ppi1 (Peptidyl-prolyl cis-trans isomerase), Schizosaccharomyces pombe [P18253]

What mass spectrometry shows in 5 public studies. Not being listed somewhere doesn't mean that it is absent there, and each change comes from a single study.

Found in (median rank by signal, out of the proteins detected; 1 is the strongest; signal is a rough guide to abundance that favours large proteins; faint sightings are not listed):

• cultured cells; #48 of 1800 (4 studies, 30 to 220)

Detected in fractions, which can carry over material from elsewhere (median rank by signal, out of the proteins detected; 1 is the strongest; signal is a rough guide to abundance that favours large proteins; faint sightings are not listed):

• cultured cells, culture medium; #120 of 2800 (1 study)

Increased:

• phosphate starvation for 12 h vs phosphate-replete medium [culture medium of Schizosaccharomyces pombe cells grown in defined synthetic medium for 12 h]: 4.8x (n=3)

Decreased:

• thiamine (6 h, slp1 repression) vs 0 h [fission yeast p41-nmt1:slp1 cells grown in EMM]: 1.6x (n=4)